# Rimbp2 (RIMS-binding protein 2) in Mus musculus

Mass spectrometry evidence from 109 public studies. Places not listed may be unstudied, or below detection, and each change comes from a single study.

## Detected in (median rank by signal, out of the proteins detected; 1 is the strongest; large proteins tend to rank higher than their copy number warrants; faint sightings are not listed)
* corpus callosum	#1100 of 5100 (2 studies, 200 to 1900)
* dentate gyrus	#940 of 3800 (2 studies, 800 to 1100)
* pancreatic islets	#1900 of 8500 (2 studies, 1200 to 2600)
* prefrontal cortex	#1500 of 5100 (3 studies, 1400 to 1700)
* striatum	#1700 of 5700 (7 studies, 1400 to 2900)
* hippocampus	#1600 of 4700 (32 studies, middle half 1200 to 2000)
* cortex	#1600 of 4200 (1 study)
* frontal cortex	#1800 of 5400 (2 studies, 1400 to 2300)
* medial prefrontal cortex	#1300 of 2400 (1 study)
* cerebral cortex	#1900 of 5600 (12 studies, middle half 1500 to 2400)
* brain	#2100 of 5800 (28 studies, middle half 1800 to 2500)
* MIN6 cells	#2500 of 8300 (1 study)
* thalamus	#2800 of 8800 (1 study)
* hippocampal neurons	#3300 of 7300 (2 studies, 2700 to 3800)
* hypothalamus	#3400 of 7100 (3 studies, 2500 to 3900)
* nucleus accumbens	#3000 of 5400 (1 study)
* midbrain	#2900 of 5100 (1 study)
* cortical neurons	#4200 of 8600 (1 study)
* liver	#5200 of 11000 (1 study)
* hippocampal graft (Homo sapiens with Mus musculus)	#4600 of 7600 (1 study)
* retina	#4700 of 7700 (1 study)
* kidney	#5700 of 11000 (1 study)
* primary neurons	#6400 of 9200 (1 study)

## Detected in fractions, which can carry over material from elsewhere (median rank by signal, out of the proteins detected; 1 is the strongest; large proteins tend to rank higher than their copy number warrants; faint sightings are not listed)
* cerebral cortex, synaptoneurosomes	#950 of 8600 (1 study)
* prefrontal cortex, synaptic membranes	#670 of 3100 (1 study)
* hippocampus, FACS-sorted mossy fiber synaptosomes	#670 of 2400 (1 study)
* hippocampus, synaptic membranes	#760 of 2900 (1 study)
* hippocampus, synaptosomes	#1100 of 5000 (3 studies, 1100 to 1800)
* brain, synaptoneurosomes	#1100 of 4300 (1 study)
* cerebral cortex, synaptosomes	#1600 of 6400 (2 studies, 1300 to 2000)

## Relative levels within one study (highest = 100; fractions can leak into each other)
* brain 100, liver 29, kidney 23
* frontal cortex 100, hippocampus 93, septum 80, striatum 77, down to cerebellum 18

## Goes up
* 4 weeks vs 1 week of age, in brain of C57BL/6J mice: 2.9× (n=9)

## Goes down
* smooth muscle Srf knockout vs Cre-negative control, in whole aorta of Srf-floxed mice treated with tamoxifen: 1.5× (n=6)
* beta-cell Vps41 knockout vs floxed control, in pancreatic islets of female mice: 1.8× (n=3)

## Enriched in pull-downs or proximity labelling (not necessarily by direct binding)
* anti-DDX41 pull-down from wild-type vs IgG control pull-down, in anti-DDX41 or IgG immunoprecipitates from mouse retina: 3.8× (n=4)
* APEX2 labeling vs APEX2-negative control, in streptavidin pull-downs from striatum of adult mice with APEX2 expressed in dopaminergic neurons: quantified only in Str APEX2 (n=4)
* APEX2 labeling vs APEX2-negative control, in streptavidin pull-downs from ventral midbrain of adult mice with APEX2 expressed in dopaminergic neurons: quantified only in VM APEX2 (n=4)

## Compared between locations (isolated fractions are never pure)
* isolated brain endothelial cells vs full brain tissue, in Mus musculus: quantified only in Full brain (n=4)
* cerebellum vs hippocampus, males, in Mus musculus synaptic membranes: 15× lower (n=4)
* cerebellum vs frontal cortex, in Mus musculus: 5.7× lower (n=8)
* dorsal spinal cord vs dorsal root ganglia, in Mus musculus: 7.7× higher (n=6)
* kidney vs brain, in Mus musculus: 4.4× lower (n=2)
* liver vs brain, in Mus musculus: 3.5× lower (n=2)

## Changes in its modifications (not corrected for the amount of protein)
* S272 phosphorylation (Q80U40): high KCl (56 mM, 5 min) vs low KCl (5.6 mM, 5 min), in cultured hippocampal neurons from mouse embryos (DIV21): 1.6× higher (n=4)
* S971 phosphorylation (Q80U40): pilocarpine-induced status epilepticus vs mock treatment, both 4 h after, diazepam given to both, in hippocampus of adult male C57BL/6N mice: 1.4× lower (n=4)